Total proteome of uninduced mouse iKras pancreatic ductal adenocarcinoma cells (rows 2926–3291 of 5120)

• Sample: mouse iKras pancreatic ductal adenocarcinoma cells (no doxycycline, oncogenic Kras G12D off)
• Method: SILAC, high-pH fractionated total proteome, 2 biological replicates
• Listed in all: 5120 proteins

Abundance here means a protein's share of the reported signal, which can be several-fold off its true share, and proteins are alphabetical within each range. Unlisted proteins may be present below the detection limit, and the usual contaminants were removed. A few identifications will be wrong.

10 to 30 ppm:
• 2410002F23Rik 2410002F23Rik protein [Q9CWW9]
• Aamp Angio-associated migratory cell protein [Q3TJ22]
• Abcb7 Iron-sulfur clusters transporter ABCB7, mitochondrial [Q61102]
• Acad8 Isobutyryl-CoA dehydrogenase, mitochondrial [Q9D7B6]
• Adam10 Disintegrin and metalloproteinase domain-containing protein 10 [O35598]
• Aida Axin interactor, dorsalization-associated protein [Q8C4Q6]
• Akr1e2 1,5-anhydro-D-fructose reductase [Q9DCT1]
• Aldh3a2 Aldehyde dehydrogenase family 3 member A2 [P47740]
• Aldh4a1 Delta-1-pyrroline-5-carboxylate dehydrogenase, mitochondrial [Q8CHT0]
• Aldh6a1 Methylmalonate-semialdehyde/malonate-semialdehyde dehydrogenase [acylating], mitochondrial [Q9EQ20]
• Aldoc Fructose-bisphosphate aldolase C [P05063]
• Als2cl ALS2 C-terminal-like protein [Q60I26]
• Anapc2 Anaphase-promoting complex subunit 2 [Q8BZQ7]
• Anapc7 Anaphase-promoting complex subunit 7 [Q9WVM3]
• Anks1a Ankyrin repeat and SAM domain-containing protein 1A [P59672]
• Anln Anillin [Q8K298]
• Antkmt Adenine nucleotide translocase lysine N-methyltransferase [Q501J2]
• Ap1s1 AP-1 complex subunit sigma-1A [P61967]
• Appl2 DCC-interacting protein 13-beta [Q8K3G9]
• Arap1 Arf-GAP with Rho-GAP domain, ANK repeat and PH domain-containing protein 1 [Q4LDD4]
• Arhgef10 Rho guanine nucleotide exchange factor 10 [Q8C033]
• Arid2 AT-rich interactive domain-containing protein 2 [E9Q7E2]
• Armc8 Armadillo repeat-containing protein 8 [Q9DBR3]
• Aspm Abnormal spindle-like microcephaly-associated protein homolog [Q8CJ27]
• Atg16l1 Autophagy-related protein 16-1 [Q8C0J2]
• Atg5 Autophagy protein 5 [Q99J83]
• Atp1b3 Sodium/potassium-transporting ATPase subunit beta-3 [P97370]
• Atp5mg ATP synthase F(0) complex subunit g, mitochondrial [Q9CPQ8]
• Babam2 BRISC and BRCA1-A complex member 2 [Q8K3W0]
• Bltp3b Bridge-like lipid transfer protein family member 3B [A2RSJ4]
• Bpgm Bisphosphoglycerate mutase [P15327]
• Brat1 Integrator complex assembly factor BRAT1 [Q8C3R1]
• Brcc3 Lys-63-specific deubiquitinase BRCC36 [P46737]
• Brd2 Bromodomain-containing protein 2 [Q7JJ13]
• Brd4 Bromodomain-containing protein 4 [Q9ESU6]
• Bsdc1 BSD domain-containing protein 1 [Q80Y55]
• Ca2 Carbonic anhydrase 2 [P00920]
• Camk2g Calcium/calmodulin-dependent protein kinase type II subunit gamma [Q923T9]
• Capn5 Calpain-5 [O08688]
• Carmil1 F-actin-uncapping protein LRRC16A [Q6EDY6]
• Cc2d1a Coiled-coil and C2 domain-containing protein 1A [Q8K1A6]
• Ccdc47 PAT complex subunit CCDC47 [Q9D024]
• Ccdc85c Coiled-coil domain-containing protein 85C [E9Q6B2]
• Ccdc88a Girdin [Q5SNZ0]
• Ccnt1 Cyclin-T1 [Q9QWV9]
• Cd81 CD81 antigen [P35762]
• Cdk11b Cyclin-dependent kinase 11B [P24788]
• Cdk9 Cyclin-dependent kinase 9 [Q99J95]
• Cep55 Centrosomal protein of 55 kDa [Q8BT07]
• Cers5 Ceramide synthase 5 [Q9D6K9]
• Cetn2 Centrin-2 [Q9R1K9]
• Cggbp1 CGG triplet repeat-binding protein 1 [Q8BHG9]
• Chd3 Chromodomain helicase DNA binding protein 3 [E9Q614]
• Chmp5 Charged multivesicular body protein 5 [Q9D7S9]
• Cmc1 COX assembly mitochondrial protein homolog [Q9CPZ8]
• Cnpy3 Protein canopy homolog 3 [Q9DAU1]
• Coa7 Cytochrome c oxidase assembly factor 7 [Q921H9]
• Cog1 Conserved oligomeric Golgi complex subunit 1 [Q9Z160]
• Cog4 Conserved oligomeric Golgi complex subunit 4 [Q8R1U1]
• Cog5 Conserved oligomeric Golgi complex subunit 5 [Q8C0L8]
• Commd8 COMM domain-containing protein 8 [Q9CZG3]
• Comtd1 Catechol O-methyltransferase domain-containing protein 1 [Q8BIG7]
• Coq5 2-methoxy-6-polyprenyl-1,4-benzoquinol methylase, mitochondrial [Q9CXI0]
• Coro2a Coronin-2A [Q8C0P5]
• Cpe Carboxypeptidase E [Q00493]
• Creb1 Cyclic AMP-responsive element-binding protein 1 [Q01147]
• Cuta Protein CutA [Q9CQ89]
• Cystm1 Cysteine-rich and transmembrane domain-containing protein 1 [Q8K353]
• Dcaf7 DDB1- and CUL4-associated factor 7 [P61963]
• Dcp1a mRNA-decapping enzyme 1A [Q91YD3]
• Dcun1d5 DCN1-like protein 5 [Q9CXV9]
• Ddx10 Probable ATP-dependent RNA helicase DDX10 [Q80Y44]
• Ddx54 ATP-dependent RNA helicase DDX54 [Q8K4L0]
• Dhrs3 Short-chain dehydrogenase/reductase 3 [O88876]
• Dhx16 Pre-mRNA-splicing factor ATP-dependent RNA helicase DHX16 [G3X8X0]
• Dicer1 Endoribonuclease Dicer [Q8R418]
• Dip2b Disco-interacting protein 2 homolog B [Q3UH60]
• Dnajc9 DnaJ homolog subfamily C member 9 [Q91WN1]
• Dnm1 Dynamin-1 [P39053]
• Dok1 Docking protein 1 [P97465]
• Dpcd Protein DPCD [Q8BPA8]
• Dph5 Diphthine methyl ester synthase [Q9CWQ0]
• Dph6 Diphthine--ammonia ligase [Q9CQ28]
• Drosha Ribonuclease 3 [Q5HZJ0]
• Dym Dymeclin [Q8CHY3]
• Ehmt1 Histone-lysine N-methyltransferase EHMT1 [Q5DW34]
• Eif2b1 Translation initiation factor eIF2B subunit alpha [Q99LC8]
• Eif2d Eukaryotic translation initiation factor 2D [Q61211]
• Epb41 Protein 4.1 [P48193]
• Epha4 Ephrin type-A receptor 4 [Q03137]
• Epm2aip1 EPM2A-interacting protein 1 [Q8VEH5]
• Epn1 Epsin-1 [Q80VP1]
• Esrp2 Epithelial splicing regulatory protein 2 [Q8K0G8]
• Esyt2 Extended synaptotagmin-2 [Q3TZZ7]
• Etv6 Transcription factor ETV6 [P97360]
• Exoc6 Exocyst complex component 6 [Q8R313]
• Fabp3 Fatty acid-binding protein, heart [P11404]
• Fahd1 Oxaloacetate tautomerase FAHD1, mitochondrial [Q8R0F8]
• Fam177a1 Protein FAM177A1 [Q8BR63]
• Fam20b Glycosaminoglycan xylosylkinase [Q8VCS3]
• Fancd2 Fanconi anemia group D2 protein homolog [Q80V62]
• Fcsk L-fucose kinase [Q7TMC8]
• Fer Tyrosine-protein kinase Fer [P70451]
• Fkbp9 Peptidyl-prolyl cis-trans isomerase FKBP9 [Q9Z247]
• Flad1 FAD synthase [Q8R123]
• Fmo5 Flavin-containing monooxygenase 5 [P97872]
• Fntb Protein farnesyltransferase subunit beta [Q8K2I1]
• Fosl2 Fos-related antigen 2 [P47930]
• Fpgt Fucose-1-phosphate guanylyltransferase [G5E8F4]
• Gcfc2 Intron Large complex component GCFC2 [Q8BKT3]
• Gcsh Glycine cleavage system H protein, mitochondrial [Q91WK5]
• Gfm2 Ribosome-releasing factor 2, mitochondrial [Q8R2Q4]
• Gga2 ADP-ribosylation factor-binding protein GGA2 [Q6P5E6]
• Ggact Gamma-glutamylaminecyclotransferase [Q923B0]
• Glb1 Beta-galactosidase [P23780]
• Glmn Glomulin [Q8BZM1]
• Glrx Glutaredoxin-1 [Q9QUH0]
• Gmds GDP-mannose 4,6 dehydratase [Q8K0C9]
• Gna13 Guanine nucleotide-binding protein subunit alpha-13 [P27601]
• Gnl2 Nucleolar GTP-binding protein 2 [Q99LH1]
• Gpt2 Alanine aminotransferase 2 [Q8BGT5]
• Gsk3a Glycogen synthase kinase-3 alpha [Q2NL51]
• Gskip GSK3B-interacting protein [Q8BGR8]
• Gtf2a1 Transcription initiation factor IIA subunit 1 [Q99PM3]
• Hdhd3 Haloacid dehalogenase-like hydrolase domain-containing protein 3 [Q9CYW4]
• Hexa Beta-hexosaminidase subunit alpha [P29416]
• Hgh1 Protein HGH1 homolog [Q8C3I8]
• Hmga1 High mobility group protein HMG-I/HMG-Y [P17095]
• Hnf1b Hepatocyte nuclear factor 1-beta [P27889]
• Hook2 Protein Hook homolog 2 [Q7TMK6]
• Hspa2 Heat shock-related 70 kDa protein 2 [P17156]
• Htt Huntingtin [P42859]
• Igf2r Cation-independent mannose-6-phosphate receptor [Q07113]
• Inip SOSS complex subunit C [Q3TXT3]
• Ints1 Integrator complex subunit 1 [Q6P4S8]
• Ints8 Integrator complex subunit 8 [Q80V86]
• Ipo8 Importin-8 [Q7TMY7]
• Isg20 Interferon-stimulated gene 20 kDa protein [Q9JL16]
• Itgb5 Integrin beta-5 [O70309]
• Kcmf1 E3 ubiquitin-protein ligase KCMF1 [Q80UY2]
• Kif13b Kinesin-like protein [E9Q4K7]
• Kifc1 Kinesin-like protein KIFC1 [Q9QWT9]
• Ldhb L-lactate dehydrogenase B chain [P16125]
• Leo1 RNA polymerase-associated protein LEO1 [Q5XJE5]
• Llph Protein LLP homolog [Q9D945]
• Lratd2 LRAT domain containing 1 [D3YXJ5]
• Lrsam1 E3 ubiquitin-protein ligase LRSAM1 [Q80ZI6]
• Lsg1 Large subunit GTPase 1 homolog [Q3UM18]
• Lsm14a Protein LSM14 homolog A [Q8K2F8]
• Lsr Lipolysis-stimulated lipoprotein receptor [Q99KG5]
• Ltv1 Protein LTV1 homolog [Q6NSQ7]
• Magi1 Membrane-associated guanylate kinase, WW and PDZ domain-containing protein 1 [Q6RHR9]
• Magi3 Membrane-associated guanylate kinase, WW and PDZ domain-containing protein 3 [Q9EQJ9]
• Man2c1 Alpha-mannosidase 2C1 [Q91W89]
• Manba Beta-mannosidase [Q8K2I4]
• Map7d1 MAP7 domain-containing protein 1 [A2AJI0]
• Mapkapk2 MAP kinase-activated protein kinase 2 [P49138]
• Marf1 Meiosis regulator and mRNA stability factor 1 [Q8BJ34]
• Mark2 Serine/threonine-protein kinase MARK2 [Q05512]
• Mdn1 Midasin [A2ANY6]
• Med23 Mediator of RNA polymerase II transcription subunit 23 [Q80YQ2]
• Mettl1 tRNA (guanine-N(7)-)-methyltransferase [Q9Z120]
• Mff Mitochondrial fission factor [Q6PCP5]
• Micall2 MICAL-like protein 2 [Q3TN34]
• Mlec Malectin [Q6ZQI3]
• Mms22l Protein MMS22-like [B1AUR6]
• Mon2 Protein MON2 homolog [Q80TL7]
• Mre11 Double-strand break repair protein MRE11 [Q61216]
• Mrpl28 Large ribosomal subunit protein bL28m [Q9D1B9]
• Mrpl3 Large ribosomal subunit protein uL3m [Q99N95]
• Mrpl40 Large ribosomal subunit protein mL40 [Q9Z2Q5]
• Mrpl49 Large ribosomal subunit protein mL49 [Q9CQ40]
• Mrpl51 Large ribosomal subunit protein mL51 [Q9CPY1]
• Mrps11 Small ribosomal subunit protein uS11m [Q9DCA2]
• Mrps2 Small ribosomal subunit protein uS2m [Q924T2]
• Mrps34 Small ribosomal subunit protein mS34 [Q9JIK9]
• Mrps5 Small ribosomal subunit protein uS5m [Q99N87]
• Mta1 Metastasis-associated protein MTA1 [Q8K4B0]
• Mtnd5 NADH-ubiquinone oxidoreductase chain 5 [P03921]
• Myo15b Myo15b protein [Q80X40]
• Myo7a Unconventional myosin-VIIa [P97479]
• Myzap Myocardial zonula adherens protein [Q3UIJ9]
• Nadk2 NAD kinase 2, mitochondrial [Q8C5H8]
• Ncaph2 Condensin-2 complex subunit H2 [Q8BSP2]
• Nck2 Cytoplasmic protein NCK2 [O55033]
• Ndufaf5 Arginine-hydroxylase NDUFAF5, mitochondrial [A2APY7]
• Ndufb3 NADH dehydrogenase [ubiquinone] 1 beta subcomplex subunit 3 [Q9CQZ6]
• Ndufb5 NADH dehydrogenase [ubiquinone] 1 beta subcomplex subunit 5, mitochondrial [Q9CQH3]
• Ndufb8 NADH dehydrogenase [ubiquinone] 1 beta subcomplex subunit 8, mitochondrial [Q9D6J5]
• Ndufb9 NADH dehydrogenase [ubiquinone] 1 beta subcomplex subunit 9 [Q9CQJ8]
• Nek9 Serine/threonine-protein kinase Nek9 [Q8K1R7]
• Nelfcd Negative elongation factor D [Q922L6]
• Nhsl3 NHS-like protein 3 [A2A7S8]
• Nipsnap2 Protein NipSnap homolog 2 [O55126]
• Nol10 Nucleolar protein 10 [Q5RJG1]
• Nop9 Nucleolar protein 9 [Q8BMC4]
• Nosip Nitric oxide synthase-interacting protein [Q9D6T0]
• Npnt Nephronectin [Q91V88]
• Nrde2 Nuclear exosome regulator NRDE2 [Q80XC6]
• Nt5dc2 5'-nucleotidase domain containing 2 [Q91X76]
• Nudt3 Diphosphoinositol polyphosphate phosphohydrolase 1 [Q9JI46]
• Ociad1 OCIA domain-containing protein 1 [Q9CRD0]
• Ociad2 OCIA domain-containing protein 2 [Q9D8W7]
• Ogfod1 Prolyl 3-hydroxylase OGFOD1 [Q3U0K8]
• P4ha2 Prolyl 4-hydroxylase subunit alpha-2 [Q60716]
• Padi1 Protein-arginine deiminase type-1 [Q9Z185]
• Pak4 Serine/threonine-protein kinase PAK 4 [Q8BTW9]
• Pard3 Partitioning defective 3 homolog [E9PYJ2]
• Parg Poly(ADP-ribose) glycohydrolase [O88622]
• Parn Poly(A)-specific ribonuclease PARN [Q8VDG3]
• Patj InaD-like protein [Q63ZW7]
• Pbx1 Pre-B-cell leukemia transcription factor 1 [P41778]
• Pc Pyruvate carboxylase, mitochondrial [Q05920]
• Pdpk1 3-phosphoinositide-dependent protein kinase 1 [Q9Z2A0]
• Phldb1 Pleckstrin homology-like domain family B member 1 [Q6PDH0]
• Pih1d1 PIH1 domain-containing protein 1 [Q9CQJ2]
• Pik3c3 Phosphatidylinositol 3-kinase catalytic subunit type 3 [Q6PF93]
• Plbd2 Putative phospholipase B-like 2 [Q3TCN2]
• Plcg2 1-phosphatidylinositol 4,5-bisphosphate phosphodiesterase gamma-2 [Q8CIH5]
• Plgrkt Plasminogen receptor (KT) [Q9D3P8]
• Plrg1 Pleiotropic regulator 1 [Q922V4]
• Polr1a DNA-directed RNA polymerase I subunit RPA1 [O35134]
• Polr1d DNA-directed RNA polymerases I and III subunit RPAC2 [P97304]
• Polr2g DNA-directed RNA polymerase II subunit RPB7 [P62488]
• Polr2l DNA-directed RNA polymerases I, II, and III subunit RPABC5 [P62876]
• Pomp Proteasome maturation protein [Q9CQT5]
• Pop7 Ribonuclease P protein subunit p20 [Q9DCH2]
• Ppcs Phosphopantothenate--cysteine ligase [Q8VDG5]
• Ppie Peptidyl-prolyl cis-trans isomerase E [Q9QZH3]
• Ppp1r13l RelA-associated inhibitor [Q5I1X5]
• Ppp1r21 Protein phosphatase 1 regulatory subunit 21 [Q3TDD9]
• Ppp1r9b Neurabin-2 [Q6R891]
• Ppp6r1 Serine/threonine-protein phosphatase 6 regulatory subunit 1 [Q7TSI3]
• Ppp6r2 Serine/threonine-protein phosphatase 6 regulatory subunit 2 [Q8R3Q2]
• Prpf3 U4/U6 small nuclear ribonucleoprotein Prp3 [Q922U1]
• Psmg2 Proteasome assembly chaperone 2 [Q9EST4]
• Ptk7 Inactive tyrosine-protein kinase 7 [Q8BKG3]
• Ptpra Receptor-type tyrosine-protein phosphatase alpha [P18052]
• Ptprk Receptor-type tyrosine-protein phosphatase kappa [P35822]
• Pus10 tRNA pseudouridine synthase Pus10 [Q9D3U0]
• Pycr1 Pyrroline-5-carboxylate reductase 1, mitochondrial [Q922W5]
• Q6PIU9 Uncharacterized protein FLJ45252 homolog
• Q9CRW3 UPF0538 protein C2orf76 homolog
• Rab27b Ras-related protein Rab-27B [Q99P58]
• Rab35 Ras-related protein Rab-35 [Q6PHN9]
• Rab4b Ras-related protein Rab-4B [Q91ZR1]
• Rab8a Ras-related protein Rab-8A [P55258]
• Rala Ras-related protein Ral-A [P63321]
• Ralgapa2 Ral GTPase-activating protein subunit alpha-2 [A3KGS3]
• Ranbp9 Ran-binding protein 9 [P69566]
• Rbm27 RNA-binding protein 27 [Q5SFM8]
• Rbm34 RNA-binding protein 34 [Q8C5L7]
• Rgs12 Regulator of G-protein signaling 12 [Q8CGE9]
• Ric8a Chaperone Ric-8A [Q3TIR3]
• Rnf114 E3 ubiquitin-protein ligase RNF114 [Q9ET26]
• Rnf14 E3 ubiquitin-protein ligase RNF14 [Q9JI90]
• Rnf40 E3 ubiquitin-protein ligase BRE1B [Q3U319]
• Rpl29 Large ribosomal subunit protein eL29 [P47915]
• Rpl7l1 Large ribosomal subunit protein uL30-like 1 [Q9D8M4]
• Rrm2 Ribonucleoside-diphosphate reductase subunit M2 [P11157]
• Rtkn Rhotekin [Q8C6B2]
• Samd4b Protein Smaug homolog 2 [Q80XS6]
• Sbno1 Protein strawberry notch homolog 1 [Q689Z5]
• Scaf11 SR-related CTD-associated factor 11 [E9PZM7]
• Scaf8 SR-related and CTD-associated factor 8 [Q6DID3]
• Scarb2 Lysosome membrane protein 2 [O35114]
• Sco2 Protein SCO2 homolog, mitochondrial [Q8VCL2]
• Serpinb1a Leukocyte elastase inhibitor A [Q9D154]
• Sfr1 Swi5-dependent recombination DNA repair protein 1 homolog [Q8BP27]
• Sh3pxd2a SH3 and PX domain-containing protein 2A [O89032]
• Sik3 Serine/threonine-protein kinase SIK3 [Q6P4S6]
• Sirt5 NAD-dependent protein deacylase sirtuin-5, mitochondrial [Q8K2C6]
• Smad1/Smad5 Mothers against decapentaplegic homolog 1 [P70340]
• Smad4 Mothers against decapentaplegic homolog 4 [P97471]
• Smarcd1 SWI/SNF-related matrix-associated actin-dependent regulator of chromatin subfamily D member 1 [Q61466]
• Smg8 Nonsense-mediated mRNA decay factor SMG8 [Q8VE18]
• Smtn Smoothelin [Q921U8]
• Snx16 Sorting nexin-16 [Q8C080]
• Stambp STAM-binding protein [Q9CQ26]
• Strip1 Striatin-interacting protein 1 [Q8C079]
• Stx12 Syntaxin-12 [Q9ER00]
• Tab1 TGF-beta-activated kinase 1 and MAP3K7-binding protein 1 [Q8CF89]
• Taok1 Serine/threonine-protein kinase TAO1 [Q5F2E8]
• Tarbp2 RISC-loading complex subunit TARBP2 [P97473]
• Tbc1d23 TBC1 domain family member 23 [Q8K0F1]
• Tbc1d9b TBC1 domain family member 9B [Q5SVR0]
• Tbl1xr1 F-box-like/WD repeat-containing protein TBL1XR1 [Q8BHJ5]
• Tecpr1 Tectonin beta-propeller repeat-containing protein 1 [Q80VP0]
• Thoc7 THO complex subunit 7 homolog [Q7TMY4]
• Thumpd1 THUMP domain-containing protein 1 [Q99J36]
• Timeless Protein timeless homolog [Q9R1X4]
• Tjap1 Tight junction-associated protein 1 [Q9DCD5]
• Tm9sf4 Transmembrane 9 superfamily member 4 [Q8BH24]
• Tmem98 Transmembrane protein 98 [Q91X86]
• Tox4 TOX high mobility group box family member 4 [Q8BU11]
• Trappc6b Trafficking protein particle complex subunit 6B [Q9D289]
• Trim32 E3 ubiquitin-protein ligase TRIM32 [Q8CH72]
• Trmt6 tRNA (adenine(58)-N(1))-methyltransferase non-catalytic subunit TRM6 [Q8CE96]
• Trub1 Pseudouridylate synthase TRUB1 [Q8C0D0]
• Tsen34 tRNA-splicing endonuclease subunit Sen34 [Q8BMZ5]
• Tsr1 Pre-rRNA-processing protein TSR1 homolog [Q5SWD9]
• Ttc1 Tetratricopeptide repeat protein 1 [Q91Z38]
• Ttc39b Tetratricopeptide repeat protein 39B [Q8BYY4]
• Tubgcp2 Gamma-tubulin complex component 2 [Q921G8]
• Tubgcp4 Gamma-tubulin complex component 4 [Q9D4F8]
• Tyms Thymidylate synthase [P07607]
• Uaca Uveal autoantigen with coiled-coil domains and ankyrin repeats [Q8CGB3]
• Ube2g1 Ubiquitin-conjugating enzyme E2 G1 [P62254]
• Ubl7 Ubiquitin-like protein 7 [Q91W67]
• Uhrf1 E3 ubiquitin-protein ligase UHRF1 [Q8VDF2]
• Unc119 Protein unc-119 homolog A [Q9Z2R6]
• Uri1 Unconventional prefoldin RPB5 interactor [Q3TLD5]
• Usp24 Ubiquitin carboxyl-terminal hydrolase 24 [B1AY13]
• Usp34 Ubiquitin carboxyl-terminal hydrolase 34 [Q6ZQ93]
• Usp48 Ubiquitin carboxyl-terminal hydrolase 48 [Q3V0C5]
• Utp6 U3 small nucleolar RNA-associated protein 6 homolog [Q8VCY6]
• Vars2 Valine--tRNA ligase, mitochondrial [Q3U2A8]
• Vav2 Guanine nucleotide exchange factor VAV2 [Q60992]
• Vps13a Intermembrane lipid transfer protein VPS13A [Q5H8C4]
• Vps37b Vacuolar protein sorting-associated protein 37B [Q8R0J7]
• Vwa8 von Willebrand factor A domain-containing protein 8 [Q8CC88]
• Washc1 WASH complex subunit 1 [Q8VDD8]
• Wiz Protein Wiz [O88286]
• Xrcc1 DNA repair protein XRCC1 [Q60596]
• Xrn1 5'-3' exoribonuclease 1 [P97789]
• Ythdf1 YTH domain-containing family protein 1 [P59326]
• Zc3h4 Zinc finger CCCH domain-containing protein 4 [Q6ZPZ3]
• Zfand1 AN1-type zinc finger protein 1 [Q8BFR6]
• Zfpl1 Zinc finger protein-like 1 [Q9DB43]
• Zfyve19 Abscission/NoCut checkpoint regulator [Q9DAZ9]
• Zmiz1 Zinc finger MIZ domain-containing protein 1 [Q6P1E1]
• Zmynd8 Zinc finger, MYND-type containing 8 [E9Q8D1]
• Znrd2 Protein ZNRD2 [P56873]

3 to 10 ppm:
• Ap3s1 AP-3 complex subunit sigma-1 [Q9DCR2]
• Arhgap27 Rho GTPase-activating protein 27 [A2AB59]
• Atp5mf ATP synthase F(0) complex subunit f, mitochondrial [P56135]
• Bckdhb 2-oxoisovalerate dehydrogenase subunit beta, mitochondrial [Q6P3A8]
• Cadm1 Cell adhesion molecule 1 [Q8R5M8]
• Cd2bp2 CD2 antigen cytoplasmic tail-binding protein 2 [Q9CWK3]
• Ctage5 cTAGE family member 5 [H3BKL6]
• Epdr1 Mammalian ependymin-related protein 1 [Q99M71]
• Erlec1 Endoplasmic reticulum lectin 1 [Q8VEH8]
• Gprc5a Retinoic acid-induced protein 3 [Q8BHL4]
• Hnf4a Hepatocyte nuclear factor 4-alpha [P49698]
• Ift56 Intraflagellar transport protein 56 [Q8BS45]
• IntS13 Integrator complex subunit 13 [Q8QZV7]
• Ints7 Integrator complex subunit 7 [Q7TQK1]
• Kti12 Protein KTI12 homolog [Q9D1R2]
• Limd1 LIM domain-containing protein 1 [Q9QXD8]
• Mad1l1 Mitotic spindle assembly checkpoint protein MAD1 [Q9WTX8]
• Met Hepatocyte growth factor receptor [P16056]
• Phax Phosphorylated adapter RNA export protein [Q9JJT9]
• Pik3r2 Phosphatidylinositol 3-kinase regulatory subunit beta [O08908]
• Polr3c DNA-directed RNA polymerase III subunit RPC3 [Q9D483]
• Prrc2a Protein PRRC2A [Q7TSC1]
• Rbm28 RNA-binding protein 28 [Q8CGC6]
• Rxrb/Rxra Retinoic acid receptor RXR-beta [P28704]
• Slc12a2 Solute carrier family 12 member 2 [P55012]
• Smpd3 Sphingomyelin phosphodiesterase 3 [Q9JJY3]
• Stat2 Signal transducer and activator of transcription 2 [Q9WVL2]
• Tmf1 TATA element modulatory factor [B9EKI3]
• Ube2o (E3-independent) E2 ubiquitin-conjugating enzyme UBE2O [Q6ZPJ3]
• Ubr2 E3 ubiquitin-protein ligase UBR2 [Q6WKZ8]
• Uqcc1 Ubiquinol-cytochrome c reductase complex assembly factor 1 [Q9CWU6]
• Wdr11 WD repeat-containing protein 11 [Q8K1X1]
• Xylb Xylulose kinase [Q3TNA1]